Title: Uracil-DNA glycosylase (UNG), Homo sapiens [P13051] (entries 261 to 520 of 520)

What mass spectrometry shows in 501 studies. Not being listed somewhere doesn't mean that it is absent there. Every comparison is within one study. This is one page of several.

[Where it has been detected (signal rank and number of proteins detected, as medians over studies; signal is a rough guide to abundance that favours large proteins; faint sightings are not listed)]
- A549 cells (Homo sapiens with Simian adenovirus Y25 with Severe acute respiratory syndrome coronavirus 2): rank 4300 of 6400 (1 study)
- OECM-1 cells: rank 4400 of 6700 (1 study)
- fibroblasts: rank 4700 of 7600 (1 study)
- enteroids: rank 4400 of 6300 (1 study)
- brain endothelial cells: rank 5100 of 8500 (1 study)
- liver endothelial cells: rank 5200 of 8400 (1 study)
- LP-1 cells: rank 5100 of 8100 (1 study)
- kidney endothelial cells: rank 5300 of 8500 (1 study)
- SaOS-2 cells: rank 4800 of 7000 (1 study)
- Huh7 cells (Homo sapiens with Severe acute respiratory syndrome coronavirus 2): rank 5000 of 7600 (1 study)
- HUVEC: rank 5400 of 8900 (2 studies, 5400 to 5500)
- 293T cells: rank 5000 of 7600 (1 study)
- bone marrow mesenchymal stem cells: rank 4800 of 7100 (1 study)
- aortic endothelial cells: rank 5400 of 8600 (1 study)
- lung endothelial cells: rank 5300 of 8500 (1 study)
- cardiac endothelial cells: rank 5300 of 8400 (1 study)
- osteoblasts: rank 4900 of 7100 (1 study)
- 293T cells (Homo sapiens with Severe acute respiratory syndrome coronavirus 2): rank 5100 of 7600 (1 study)
- iPSC-derived astrocytes (Homo sapiens with JC polyomavirus): rank 5100 of 7600 (1 study)
- HT-1080 cells: rank 5300 of 8200 (1 study)
- iPSC-derived neural cells: rank 5400 of 8300 (1 study)
- blood outgrowth endothelial cells: rank 5500 of 8300 (1 study)
- prefrontal cortex: rank 5500 of 8500 (1 study)
- KBM-7 cells: rank 5300 of 7500 (1 study)
- ARPE-19 cells: rank 5500 of 8300 (1 study)
- OCI-Ly1 cells: rank 5500 of 7900 (1 study)
- foreskin fibroblasts: rank 6200 of 9000 (1 study)

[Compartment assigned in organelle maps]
- nucleus: NCI-H1568 cells, NCI-H1975 cells, NCI-H2009 cells, HEK293 cells
- mitochondrion: liver, A549 cells

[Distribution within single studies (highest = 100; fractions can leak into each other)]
- LCC2 cells 100, HCC1937 cells 68, HCC1187 cells 65, MCF7 cells 65, down to BT-549 cells 37
- HCC38 cells 100, MCF7 cells 89, T47D cells 83, HCC1419 cells 83, down to SUM149PT cells 48
- HCC2157 cells 100, HCC1599 cells 57, MDA-MB-453 cells 56, HCC1937 cells 51, down to BT-549 cells 39
- embryonic stem cells 100, embryoid bodies 88, foreskin fibroblasts 52
- embryonic stem cells 100, embryoid bodies 51, foreskin fibroblasts 47
- NB4 cells 100, HL-60 cells 84, KG-1a cells 69, PLB-985 cells 64, down to THP-1 cells 19
- SH-4 cells 100, SK-MEL-3 cells 95, G-361 cells 92, A375 cells 86, down to RPMI-7951 cells 43
- MOLT-14 cells 100, ALL-SIL cells 82, BE-13 cells 74, KARPAS-45 cells 65, down to COG-LL-319h cells 16
- KYSE-270 cells 100, SU.86.86 cells 76, COR-L24 cells 70, TT cells 27
- induced pluripotent stem cells 100, iPSC-derived endothelial cells 26, HUVEC 17
- CAL-33 cells 100, HEK293T cells 96, Jurkat cells 92, SK-N-AS cells 40
- HCT116 cells 100, HEK293T cells 85, U2OS cells 59, RPE1 cells 50
- HepG2 cells 100, HLE cells 68, Huh7 cells 63, HuH-6 cells 62, down to SNU-182 cells 27
- Jurkat cells 100, MCF7 cells 94, BLM cells 86, NCI-H2030 cells 82, down to K562 cells 26
- PANC-1 cells 100, AsPC-1 cells 89, MIA PaCa-2 cells 78, HPAC cells 68, down to SW1990 cells 23
- HepG2 cells 100, PH5CM-LTb1 cells 86, PH5CH-LTm cells 73, HLE cells 68, down to SNU-387 cells 27
- GIN8 cells 100, GIN28 cells 93, astrocytes 72
- fractions of neural stem cells: nucleus 100, cytosol 53, whole 47
- fractions of MDA-MB-231 cells: motile vesicles 100, blebbisomes 60, large extracellular vesicles 20, small extracellular vesicles 7

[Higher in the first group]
- 22Rv1 prostate cancer cells vs benign RWPE-1 cells, both in MEM — human 22Rv1 prostate cancer cells vs human RWPE-1 benign prostate epithelial cells — 3.3× (n=3)
- 2-cell embryo vs germinal vesicle oocyte — human oocytes and preimplantation embryos from clinically discarded material — 12× (n=2)
- CR-1-31-B (10 nM, 36 h) vs DMSO — BRAF-inhibitor-resistant human A375R melanoma cells selected with PLX4032 — 1.8× (n=4)
- EBV infection (4 days) vs uninfected — primary B cells isolated from human peripheral blood and cultured — 2.1× (n=3)
- EBV infection (7 days) vs uninfected — primary B cells isolated from human peripheral blood and cultured — 1.7× (n=3)
- rosiglitazone vs solvent control — adipocytes differentiated in culture from stromal vascular fraction cells of human subcutaneous adipose tissue — 3.5× (n=7)
- invasive carcinoma vs FOXJ1-negative epithelium — laser-microdissected epithelial cells from human fallopian tube lesions and high-grade serous carcinoma — 1.6× (n=6)
- heat shock vs control — crude chromatin fraction of human HEK293 cells — 2.8× (n=3)
- heat shock followed by recovery vs control — crude chromatin fraction of human HEK293 cells — 2.8× (n=3)
- MG132 vs DMSO in complete medium — human HEK293T cells — 3.2× (n=4)
- MG132 vs DMSO in cysteine-free medium — human HEK293T cells — 2.9× (n=4)
- 6 h (S phase) vs 0 h after release from palbociclib arrest — human hTERT-RPE-1 cells synchronised with palbociclib — 1.6× (n=2)
- 10 h (G2) vs 0 h after release from palbociclib arrest — human hTERT-RPE-1 cells synchronised with palbociclib — 1.5× (n=2)
- iPSC 201B7 vs parental dermal fibroblasts — human induced pluripotent stem cells 201B7 vs human dermal fibroblasts HDF1388 in culture — 5.4× (n=3)
- day 5 vs day 3 of doxycycline-induced NGN3 differentiation — human NGN3-inducible iPSC-derived neurons (NGN3m line) differentiated in culture — 1.9× (n=3)
- pitavastatin plus GGPP vs pitavastatin alone, in BRAF-inhibitor resistant cells — human K029A melanoma cells — 1.5× (n=3)
- hepatocellular carcinoma tumor vs adjacent non-tumor tissue — liver tissue from patients with hepatocellular carcinoma — 1.5× (n=124)
- LNCaP prostate cancer cells vs benign RWPE-1 cells, both in MEM — human LNCaP prostate cancer cells vs human RWPE-1 benign prostate epithelial cells — 3.1× (n=3)
- squamous cell carcinoma vs adenocarcinoma — early-stage non-small cell lung cancer tumours — 2.4× (n=32)
- large cell carcinoma vs adenocarcinoma — early-stage non-small cell lung cancer tumours — 1.5× (n=22)
- large cell neuroendocrine carcinoma vs adenocarcinoma — early-stage non-small cell lung cancer tumours — 4.3× (n=10)
- co-culture with neural progenitor cells vs spheroids alone — human MCF-7 breast cancer cells FACS-sorted from 3D spheroids — 1.9× (n=4)
- ruxolitinib vs untreated, both in hypoxia (1% O2) — mitochondria isolated from human MCF-7 cells — 2.2×
- long-term estrogen-deprived (LTED) cells in their own estrogen-free medium vs parental cells in normal medium — human MCF7 breast cancer cells — 1.6× (n=3)
- tamoxifen-resistant (TAMR) cells with 4-hydroxytamoxifen vs parental cells in normal medium — human MCF7 breast cancer cells — 1.6× (n=3)
- long-term estrogen deprivation vs parental regular medium — human MCF7 breast cancer cells — 1.5× (n=3)
- actinomycin D (18 h) vs untreated — human MDA-MB-231 breast cancer cells — 2.5× (n=5)
- radioresistant OE33R vs parental radiosensitive OE33P — human OE33 oesophageal adenocarcinoma cells — 1.5× (n=4)
- PRLX-93936 (500 nM, 10 h) vs DMSO — human PANC-1 pancreatic cancer cells — 1.5× (n=3)
- 5 uM brequinar (24 h) vs DMSO — human PaTu-8988T pancreatic cancer cells — 2× (n=3)
- HFrEF with right ventricular dysfunction vs non-failing donor hearts — right ventricular myocardium of human hearts — 1.8× (n=10)
- differentiation for 10 days vs undifferentiated, wild type — human SH-SY5Y neuroblastoma cells — 2.1× (n=3)
- VZV infection (22 h) vs uninfected — human SK-N-BE2 neuroblastoma cells — 1.7× (n=4)
- doxycycline-induced EWSR1-FLI1 knockdown vs untreated — human TC-32 Ewing sarcoma cells with doxycycline-inducible EWSR1-FLI1 shRNA — 1.8× (n=3)

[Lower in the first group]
- PeS-9 (4 µM, 48 h) vs DMSO vehicle — human 22Rv1 prostate cancer cells — 2× (n=3)
- dexamethasone (1 µM, 48 h) vs untreated — human A549 lung adenocarcinoma cells — 2.1× (n=4)
- tubercidin vs DMSO, SARS-CoV-2 infected — human A549-ACE2 cells — 1.7× (n=4)
- 24 h after induction vs uninduced, both DMSO vehicle — chromatin fraction of human BLaER1 cells — 1.7× (n=3)
- c9+FTLD-TDP vs healthy control — brain tissue from human donors — 24× (n=10)
- 20 µM E2 vs untreated — human BT474 breast cancer cells — 1.8× (n=4)
- RS-35d (20 µM, 24 h) vs DMSO vehicle — human BxPC-3 pancreatic ductal adenocarcinoma cells — quantified only in Control (n=3)
- 3D culture vs 2D culture — human C3A hepatocellular carcinoma cells — 1.5× (n=3)
- ancestral SARS-CoV-2 (7 days) vs UV-inactivated ancestral virus — human Calu-3 lung adenocarcinoma cells — 1.3× (n=3)
- alpha variant SARS-CoV-2 (7 days) vs not infected — human Calu-3 lung adenocarcinoma cells — 1.4× (n=3)
- differentiated cells vs stem cells — differentiated epithelial cells of human colon organoids grown in vitro vs stem cells of human colon organoids grown in vitro — 1.5× (n=3)
- interferon gamma (600 ng/ml, 48 h) vs DMSO vehicle control — colorectal cancer patient-derived organoid cells expanded in culture — 2× (n=3)
- cortical organoids (IDMA medium) vs undifferentiated iPSCs — 10-week cortical organoids differentiated from human induced pluripotent stem cells vs human induced pluripotent stem cells (UCLiOO017-A-1 line) — 6.8× (n=3)
- cortical organoids (BrainPhys medium) vs undifferentiated iPSCs — 10-week cortical organoids differentiated from human induced pluripotent stem cells vs human induced pluripotent stem cells (UCLiOO017-A-1 line) — 9.9× (n=3)
- covalent PIN1 inhibitor CL41 vs DMSO — cultured human cells — 1.3× (n=2)
- Torin plus ATR inhibitor vs Torin alone — cultured human cells (FamC set) — 1.4× (n=4)
- Torin plus ATR inhibitor vs Torin alone — cultured human cells (FamB set) — 1.5× (n=4)
- FBL knockdown vs scrambled control, 96 h — cultured human cells — 1.4× (n=3)
- GC7 vs untreated — human DU145 prostate cancer cells — 1.8× (n=3)
- embryoid body differentiation vs undifferentiated stem cells — embryoid bodies differentiated from human HS980 embryonic stem cells vs human HS980 embryonic stem cells — 1.9× (n=3)
- late basophilic stage vs proerythroblast/early basophilic stage — FACS-sorted erythroid cells from in vitro differentiation of human CD34+ hematopoietic stem and progenitor cells — 1.7× (n=4)
- 5 µM FRB56 vs untreated — patient-derived GNS166 glioma stem cells cultured as adherent neural stem cell cultures — 1.6× (n=4)
- YRDC knockdown vs control knockdown, both in high threonine medium — human GSC456 glioblastoma stem cells — 1.4× (n=4)
- MRPS27 knockout vs wild type — human HEK293 cells — 1.9× (n=4)
- BI03058451 (1 µM, 24 h) vs DMSO — human HEK293 cells — 1.6× (n=3)
- cycloheximide (100 µg/ml, 24 h) vs DMSO — human HEK293 cells — 1.6× (n=3)
- CC-885 (1 µM, 24 h) vs DMSO — human HEK293 cells — 1.6× (n=3)
- COX6B1 knockout vs wild type — human HEK293 cells — 1.8× (n=3)
- ATP5F1B knockout vs wild type — human HEK293 cells — 2.2× (n=3)
- SDHA knockout vs control — human HEK293 cells — 1.5× (n=3)
- doxycycline-induced SPG7 E409Q vs uninduced (DMSO) — human HEK cells with inducible His-tagged SPG7 — 1.5× (n=5)
- chronic heat stress 39 °C for 1 day vs 37 °C, Hsp90α knockout — human HEK293T cells — 1.6× (n=3)
- DMAC1 knockout vs wild type — human HEK293T cells — 1.6× (n=3)
- venetoclax-azacitidine resistant subline vs parental — human HL-60 acute myeloid leukemia cells — 2.1× (n=4)
- sodium butyrate (0.5 mM, 5 days) vs undifferentiated — human HL-60 clone 15 cells — 2.5× (n=4)
- sodium butyrate plus IL-5 (5 days) vs undifferentiated — human HL-60 clone 15 cells — 2.1× (n=4)
- 25 µM mitragynine (24 h) vs DMSO vehicle — human HT-29 colorectal adenocarcinoma cells — 1.6× (n=5)
- 50 µM mitragynine (24 h) vs DMSO vehicle — human HT-29 colorectal adenocarcinoma cells — 2.1× (n=5)
- Zika virus infection vs mock, in empty-vector control cells — human Huh7.5 hepatoma cells transduced with lentivirus — 3.7× (n=4)
- dengue virus 2 infection vs mock, in empty-vector control cells — human Huh7.5 hepatoma cells transduced with lentivirus — 3.6× (n=5)
- replicative senescent vs proliferative — total lysate of human IMR90 lung fibroblasts — 1.7× (n=4)
- hydrogen peroxide (2 h, lysed 24 h later) vs untreated — proliferative early-passage human IMR90 lung fibroblasts — quantified only in untreated (n=3)
- induced hepatocytes vs iPSCs, both control — induced hepatocytes differentiated from human iPSCs in culture vs human induced pluripotent stem cells — 2.1× (n=5)
- Ngn2-induced neurons (18 days) vs hiPSCs — human hiPSC-derived Ngn2-induced neurons vs human hiPSCs — 4.4× (n=2)
- day 2 vs day 0 of neuronal differentiation — H9 human embryonic stem cells differentiating into induced neurons by NGN2 induction — 1.8× (n=2)
- day 4 vs day 0 of neuronal differentiation — H9 human embryonic stem cells differentiating into induced neurons by NGN2 induction — 1.8× (n=2)
- day 6 vs day 0 of neuronal differentiation — H9 human embryonic stem cells differentiating into induced neurons by NGN2 induction — 1.6× (n=2)
- day 8 vs day 0 of neuronal differentiation — H9 human embryonic stem cells differentiating into induced neurons by NGN2 induction — 2.7× (n=2); this study has 2 more such comparisons
- day 7 of neuronal induction vs undifferentiated iPSCs — human iPSC-derived cells carrying doxycycline-inducible NGN2, cultured feeder-free — 2.3× (n=3)
- day 14 of neuronal induction vs undifferentiated iPSCs — human iPSC-derived cells carrying doxycycline-inducible NGN2, cultured feeder-free — 1.8× (n=3)
- iPSC-derived endothelial cells (day 21) vs undifferentiated iPSCs — human iPSC-derived endothelial cells vs human induced pluripotent stem cells — 3.8× (n=3)
- day 17 of differentiation vs day 0 — human induced pluripotent stem cells differentiated into keratinocytes in culture — 3.2× (n=5)
- day 3 of neuronal differentiation vs undifferentiated iPSCs — human KOLF2.1J iPSCs differentiated into neurons in culture — 5× (n=5)
- day 10 of neuronal differentiation vs undifferentiated iPSCs — human KOLF2.1J iPSCs differentiated into neurons in culture — 18× (n=5)
- day 14 of neuronal differentiation vs undifferentiated iPSCs — human KOLF2.1J iPSCs differentiated into neurons in culture — 15× (n=5)
- day 21 of neuronal differentiation vs undifferentiated iPSCs — human KOLF2.1J iPSCs differentiated into neurons in culture — 13× (n=5)
- day 28 of neuronal differentiation vs undifferentiated iPSCs — human KOLF2.1J iPSCs differentiated into neurons in culture — quantified only in day 0 (n=5)
- day 1 vs day 0 of doxycycline-induced NGN3 differentiation — human NGN3-inducible iPSC-derived neurons (NGN3m line) differentiated in culture — 2.5× (n=3)
- day 3 vs day 0 of doxycycline-induced NGN3 differentiation — human NGN3-inducible iPSC-derived neurons (NGN3m line) differentiated in culture — 6.1× (n=3)
- day 5 vs day 0 of doxycycline-induced NGN3 differentiation — human NGN3-inducible iPSC-derived neurons (NGN3m line) differentiated in culture — 3.2× (n=3)
- day 4 of differentiation vs day 0 iPSCs — human Ff-I01 iPSCs differentiated into hepatocyte-like cells in 2D culture — 3.1× (n=2)
- day 7 of differentiation vs day 0 iPSCs — human Ff-I01 iPSCs differentiated into hepatocyte-like cells in 2D culture — 2.6× (n=3)
- day 9 of differentiation vs day 0 iPSCs — human Ff-I01 iPSCs differentiated into hepatocyte-like cells in 2D culture — 2.7× (n=3)
- day 11 of differentiation vs day 0 iPSCs — human Ff-I01 iPSCs differentiated into hepatocyte-like cells in 2D culture — 2.8× (n=3); this study has 2 more such comparisons
- apical-out suspension culture vs Matrigel culture, both in differentiation medium for 6 days — human jejunal enteroids derived from adult stem cells — quantified only in Matrigel enteroids (n=4)
- activation for 18 h vs unstimulated — human Jurkat T cells — 1.5× (n=3)
- pitavastatin (24 h) vs DMSO, in BRAF-inhibitor resistant cells — human K029A melanoma cells — 1.8× (n=3)
- 10 nM R1881 vs ethanol vehicle — human LNCaP cells grown in charcoal-stripped serum medium — 2.1× (n=3)
- FGF2 (24 h) vs control — human MCF-7 breast cancer cells — 3× (n=3)
- FGF4 (24 h) vs control — human MCF-7 breast cancer cells — 2.2× (n=3)
- STARD7 shRNA knockdown vs control shRNA — human MCF7 breast cancer cells — 1.5× (n=3)
- palbociclib (7 days) vs DMSO, in serum-containing medium — human MDA-MB-231 breast cancer cells — 1.4× (n=2)
- palbociclib (7 days) vs DMSO, serum-free medium for the last 24 h — human MDA-MB-231 breast cancer cells — 1.3× (n=3)
- BMH-21 (18 h) vs untreated — human MDA-MB-231 breast cancer cells — 1.6× (n=5)
- radioresistant vs parental (radiosensitive) — human MDA-MB-231 triple-negative breast cancer cells — 2.7× (n=3)
- palbociclib (24 h) vs DMSO — human MM.1S multiple myeloma cells — 2× (n=2)
- YKL-06-102 (24 h) vs DMSO — human MM.1S multiple myeloma cells — 1.9× (n=2)
- dexamethasone plus spironolactone 10 µM vs solvent control — human MM1.S multiple myeloma cells — 1.9× (n=4)
- IFN-γ (48 h) vs no IFN-γ, both with negative control siRNA — human NCI-H1944 lung adenocarcinoma cells — 1.3× (n=3)
- IFN-γ (48 h) vs no IFN-γ, both with PTP4A1 siRNA — human NCI-H1944 lung adenocarcinoma cells — 1.7× (n=3)
- day 21 neural stem cells vs day 0 iPSCs — 3D neural stem cell spheroids derived from human SBAD2 iPSCs by neural induction vs human SBAD2 induced pluripotent stem cells — 1.6× (n=5)
- doxycycline-induced CDS2 knockout vs DMSO vehicle — human OMM2.5 uveal melanoma cells expressing Cas9 with a doxycycline-inducible CDS2 sgRNA — 1.5× (n=3)
- JWJ-01-306 (3 days) vs DMSO — human pancreatic ductal adenocarcinoma cells — 1.8× (n=3)
- JWJ-01-306 (5 days) vs DMSO — human pancreatic ductal adenocarcinoma cells — 1.7× (n=3)
- 500 nM brequinar (7 days) vs DMSO — human PaTu-8902 pancreatic cancer cells — 1.3× (n=3)
- 5 uM brequinar (7 days) vs DMSO — human PaTu-8902 pancreatic cancer cells — 1.5× (n=3)
- compound T (48 h) vs DMSO — human PC3 cells — 5.7× (n=3)
- day 3 vs day 0 of neuronal induction, 2D culture — human ReNcell neural stem cells differentiated into neurons — 2.5× (n=2)
- day 8 vs day 0 of neuronal induction, 2D culture — human ReNcell neural stem cells differentiated into neurons — 2.2× (n=2)
- day 18 vs day 0 of neuronal induction, 2D culture — human ReNcell neural stem cells differentiated into neurons — 2× (n=2)
- day 18 vs day 0 of neuronal induction, 3D culture — human ReNcell neural stem cells differentiated into neurons — 1.7× (n=2)
- vemurafenib-resistant vs vemurafenib-sensitive parental cells — human RKO colon carcinoma cells — 1.6× (n=7)
- CTCF degradation by IAA (48 h) vs untreated — human SEM B-cell acute lymphoblastic leukemia cells carrying an auxin-inducible degron on CTCF — 1.6× (n=3)
- 10 µM TBBPA vs DMSO (8 days) — in vitro differentiated human SGBS adipocytes — 1.7× (n=4)
- 8 days vs 0 min of differentiation — human pluripotent stem cells differentiating into cerebral organoids — 1.4× (n=4)
- hypoxia vs normoxia, both at pH 6.4 — human SW1222 colorectal cancer cells — 2.9× (n=3)
- acidic pH 6.4 vs pH 7.4, both in hypoxia — human SW1222 colorectal cancer cells — 2.3× (n=3)
- SW620 vs SW480 cells — human SW620 colorectal adenocarcinoma cells vs human SW480 colorectal adenocarcinoma cells — 1.3× (n=3)
- Pladienolide B (1.5 nM, 48 h) vs untreated — human SW620 colorectal adenocarcinoma cells — 1.4× (n=3)
- 40 nM bis-HTE-dd-cGAMP for 18 h vs untreated — human THP-1 monocytic cells — 2.7× (n=4)
- 2% DMSO vs N2B27 medium without DMSO — human naive pluripotent stem cells differentiated in 2D culture toward trophectoderm — 2.5×
- prostratin vs untreated — human U1 promonocytic cells latently infected with HIV-1 — 1.5× (n=3)
- 100 mM ethanol for 48 h vs untreated — human VL-17A cells (HepG2 derivative overexpressing alcohol dehydrogenase and CYP2E1) — 1.7× (n=5)

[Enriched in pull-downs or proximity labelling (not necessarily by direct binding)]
- PHB2-BirA*-Flag pull-down vs BirA*-Flag alone — streptavidin pull-downs from human cultured cells expressing BirA*-Flag fusions — 3.9× (n=3)
- IQGAP3 promoter region 1 DNA pull-down vs control pull-down — biotinylated DNA pull-downs from nuclear extracts of human glioblastoma stem cells — quantified only in promoter region 1 (n=2)
- IQGAP3 promoter region 2 DNA pull-down vs control pull-down — biotinylated DNA pull-downs from nuclear extracts of human glioblastoma stem cells — quantified only in promoter region 2 (n=2)
- full-length RNPS1-TurboID vs NLS-TurboID control — streptavidin pull-downs of biotinylated proteins from human HEK293 Flp-In T-REx cells expressing FLAG-TurboID constructs — quantified only in RNPS1 full-length (n=4)
- EHMT2-BirA*Flag pull-down vs BirA*Flag alone — streptavidin pull-downs from human HEK293 cells — 8.9× (n=3)
- tLT330-BirA*Flag pull-down vs BirA*Flag alone — streptavidin pull-downs from human HEK293 cells — 3.5× (n=3)
- TTC33-EGFP pull-down vs non-tagged control — anti-GFP pull-downs from human HEK293-derived cells — quantified only in TTC33-EGFP (n=3)
- MBP-TTC33 pull-down vs empty-vector control — pull-downs from human HEK293 cells — quantified only in MBP-TTC33 (n=2)
- BioID-Myc-EYA4 pull-down vs BioID-Myc alone — streptavidin pull-downs of biotinylated proteins from human HEK293T cells expressing BioID-Myc constructs — 5× (n=4)
- single-stranded DNA oligomer 035 pull-down vs beads only — lysates of interferon-treated, differentiated HBV-replicating HepG2H1.3 cells, pulled down with streptavidin beads — quantified only in ssDNA 035 (n=4)
- TurboID-Δ133p53β pull-down vs TurboID alone — streptavidin pull-downs from human U2OS Flp-In T-REx cells expressing TurboID fusions, induced with tetracycline for 24 h — quantified only in Δ133p53β (n=3)
- TurboID-Δ40p53α pull-down vs TurboID alone — streptavidin pull-downs from human U2OS Flp-In T-REx cells expressing TurboID fusions, induced with tetracycline for 24 h — quantified only in Δ40p53α (n=3)

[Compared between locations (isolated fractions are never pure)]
- membrane/organelle fraction vs cytosol, resting cells — Homo sapiens CD4+ T cells — 3.7× higher (n=3)
- cortical plate vs ventricular zone — microdissected layers of human developing neocortex — 7× lower (n=4, technical repeats)
- foreskin fibroblasts vs H9 embryonic stem cells — Homo sapiens — 1.9× lower (n=3)
- foreskin fibroblasts vs HS980 embryonic stem cells — Homo sapiens — 2× lower (n=3)
- HepG2 cells vs PH5CH hepatocytes — Homo sapiens — 1.7× higher (n=3)
- HT-29 cells vs iPSCs — Homo sapiens — 1.6× higher (n=3)
- HUVECs vs iPSCs — Homo sapiens — 4.5× lower (n=3)
- KURAMOCHI vs OVSAHO cells — Homo sapiens — 2.4× lower (n=6)
- MoVes vs small EVs — extracellular vesicles from human MDA-MB-231 breast cancer cells — 15× higher (n=3)
- nucleus vs whole cell input — human neural stem cells — 2× higher (n=4)
- nucleus vs cytosol — human neural stem cells — 1.9× higher (n=4)
- PC3 vs 22RV1 cells, both vehicle controls in full medium — Homo sapiens — 1.9× lower (n=2)

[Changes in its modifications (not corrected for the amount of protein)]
- K49 acetylation (P13051): MS-275 (3 µM, 24 h) vs untreated — human HAP1 cells — 1.4× lower (n=3)
- K49 acetylation (P13051): HDAC3 knockout with catalytically inactive HDAC3 vs wild type — human HAP1 cells — 1.4× higher (n=3)
- S12 phosphorylation (P13051): DYRK1A(WT)-SFB overexpression vs parental — human RPE-1 retinal pigment epithelial cells — quantified only in parental (n=4)
- S12 phosphorylation (P13051): kinase-dead DYRK1A(K188R)-SFB vs wild-type DYRK1A-SFB overexpression — human RPE-1 retinal pigment epithelial cells — quantified only in DYRK1A K188R overexpression (n=4)
- S12 phosphorylation (P13051): 4 days vs 0 min of differentiation — human pluripotent stem cells differentiating into cerebral organoids — 2× lower (n=4)
- S12 phosphorylation (P13051): 8 days vs 0 min of differentiation — human pluripotent stem cells differentiating into cerebral organoids — 2.4× lower (n=4)
- S14 phosphorylation (P13051): 30 min anti-IgM stimulation vs unstimulated, both with DMSO solvent — human BL-2 Burkitt lymphoma cells — 1.9× lower (n=2)
- S14 phosphorylation (P13051): 10% serum (10 min) vs untreated — human DLD-1 cells — 1.6× lower (n=4)
- S14 phosphorylation (P13051): MRTX1257 (24 h) vs DMSO — human NCI-H358 lung cancer cells — 2× lower (n=4)
- S14 phosphorylation (P13051): 10% serum (10 min) vs untreated — human HaCaT cells — 2.5× lower (n=4)
- S14 phosphorylation (P13051): 4 days vs 0 min of differentiation — human pluripotent stem cells differentiating into cerebral organoids — 2.2× lower (n=4)
- S14 phosphorylation (P13051): 8 days vs 0 min of differentiation — human pluripotent stem cells differentiating into cerebral organoids — 2.6× lower (n=4)
- S14 phosphorylation (P13051): MRTX1257 (24 h) vs DMSO — human SW837 colorectal cancer cells — 1.9× lower (n=4)
- S23 phosphorylation (P13051): hypoxia and glucose deprivation vs normoxia and glucose-replete — human 5637 bladder cancer cells — 2× lower (n=3)
- S23 phosphorylation (P13051): MitoQ vs untreated — human BE(2)-C MYCN-amplified neuroblastoma cells — 5.4× lower (n=3)
- S23 phosphorylation (P13051): vincristine vs untreated — human BE(2)-C MYCN-amplified neuroblastoma cells — 2× lower (n=3)
- S23 phosphorylation (P13051): MRTX1257 (24 h) vs DMSO — human NCI-H358 lung cancer cells — 2.2× lower (n=4)
- S23 phosphorylation (P13051): Salmonella infection (2 h) vs uninfected — human HCT116 cells — 2× lower (n=3)
- S23 phosphorylation (P13051): activation for 6 h vs unstimulated — human Jurkat T cells — 1.5× lower (n=3)
- S23 phosphorylation (P13051): activation for 18 h vs unstimulated — human Jurkat T cells — 1.8× lower (n=3)
- S23 phosphorylation (P13051): MRTX1257 (24 h) vs DMSO — human MIA PaCa-2 pancreatic cancer cells — 2.7× lower (n=4)
- S23 phosphorylation (P13051): 18 nM carfilzomib (24 h) vs DMSO — human MM.1S multiple myeloma cells — 4.8× lower (n=3)
- S23 phosphorylation (P13051): lapatinib (24 h) vs DMSO — human OE19 oesophageal adenocarcinoma cells — 2.2× lower (n=3)
- S23 phosphorylation (P13051): cisplatin for 24 h vs untreated, V5 control cells — human OVCAR5 ovarian cancer cells — 1.6× lower (n=4)
- S23 phosphorylation (P13051): USP7 inhibitor (2 h) vs untreated — human retinal pigment epithelial cells — 1.3× higher (n=3)
- S23 phosphorylation (P13051): DYRK1B-SFB overexpression (doxycycline, 36 h) vs DYRK1B control line — human RPE1 epithelial cells — 1.3× lower (n=2)
- S23 phosphorylation (P13051): DYRK1A(WT)-SFB overexpression vs parental — human RPE-1 retinal pigment epithelial cells — 4.6× lower (n=4)
- S23 phosphorylation (P13051): kinase-dead DYRK1A(K188R)-SFB vs wild-type DYRK1A-SFB overexpression — human RPE-1 retinal pigment epithelial cells — 3.8× higher (n=4)
- S23 phosphorylation (P13051): 8 days vs 0 min of differentiation — human pluripotent stem cells differentiating into cerebral organoids — 1.5× lower (n=4)
- S23 phosphorylation (P13051): MRTX1257 (24 h) vs DMSO — human SW837 colorectal cancer cells — 2.2× lower (n=4)
- S63 phosphorylation (P13051): lapatinib (24 h) vs DMSO — human OE19 oesophageal adenocarcinoma cells — 4.2× lower (n=3)
- S63 phosphorylation (P13051): DYRK1B-SFB overexpression (doxycycline, 36 h) vs DYRK1B control line — human RPE1 epithelial cells — 2.3× lower (n=2)
- S64 phosphorylation (P13051): MRTX1257 (24 h) vs DMSO — human NCI-H358 lung cancer cells — 2.2× lower (n=4)
- S64 phosphorylation (P13051): cisplatin for 24 h vs untreated, V5-CT45 cells — human OVCAR5 ovarian cancer cells — 3.4× higher (n=4)
- S64 phosphorylation (P13051): 8 days vs 0 min of differentiation — human pluripotent stem cells differentiating into cerebral organoids — 1.4× lower (n=4)
- T60 phosphorylation (P13051): hypoxia and glucose deprivation vs normoxia and glucose-replete — human 5637 bladder cancer cells — 2.7× lower (n=3)
- T60 phosphorylation (P13051): HBSS starvation (1 h) vs fed DMEM — human A549 cells — 1.7× higher (n=6)
- T60 phosphorylation (P13051): 10% serum (10 min) vs untreated — human BT-474 cells — 1.6× lower (n=4)
- T60 phosphorylation (P13051): MRTX1257 (24 h) vs DMSO — human NCI-H358 lung cancer cells — 1.7× lower (n=4)
- T60 phosphorylation (P13051): MRTX1257 (72 h) vs DMSO — human NCI-H358 lung cancer cells — 1.7× higher (n=4)
- T60 phosphorylation (P13051): activation for 18 h vs unstimulated — human Jurkat T cells — 2.1× lower (n=3)
- T60 phosphorylation (P13051): PPP1R9B knockout vs parental cells — human MDA-MB-231 breast cancer cells — 3.8× higher (n=3)
- T60 phosphorylation (P13051): MRTX1257 (24 h) vs DMSO — human MIA PaCa-2 pancreatic cancer cells — 1.4× lower (n=4)
- T60 phosphorylation (P13051): 10% serum (10 min) vs untreated — human ML-1 cells — 2.3× lower (n=4)
- T60 phosphorylation (P13051): cisplatin for 24 h vs untreated, V5-CT45 cells — human OVCAR5 ovarian cancer cells — 2.3× higher (n=4)
- T60 phosphorylation (P13051): ZNF217 knockout vs wild type — human RC-K8 lymphoma cell clones — 2× lower (n=4)
- T60 phosphorylation (P13051): DYRK1B-SFB overexpression (doxycycline, 36 h) vs DYRK1B control line — human RPE1 epithelial cells — 1.3× lower (n=2)
- T60 phosphorylation (P13051): DYRK1A(WT)-SFB overexpression vs parental — human RPE-1 retinal pigment epithelial cells — 3.9× lower (n=4)
- T60 phosphorylation (P13051): kinase-dead DYRK1A(K188R)-SFB vs wild-type DYRK1A-SFB overexpression — human RPE-1 retinal pigment epithelial cells — 3.5× higher (n=4)
- T60 phosphorylation (P13051): 8 days vs 0 min of differentiation — human pluripotent stem cells differentiating into cerebral organoids — 1.3× lower (n=4)
- T60 phosphorylation (P13051): MRTX1257 (24 h) vs DMSO — human SW837 colorectal cancer cells — 1.5× lower (n=4)